## RPS27 (40S ribosomal protein S27) in Canis lupus

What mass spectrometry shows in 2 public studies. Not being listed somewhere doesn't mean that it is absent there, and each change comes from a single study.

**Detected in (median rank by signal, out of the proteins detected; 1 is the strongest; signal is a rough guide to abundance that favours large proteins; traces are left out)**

endothelial colony-forming cells | no. 210 of 7200 (1 study)
SI-6 cells (Canis lupus familiaris with Influenza A virus) | no. 710 of 1300 (1 study)
MDCK cells (Canis lupus familiaris with Influenza A virus) | no. 820 of 1300 (1 study)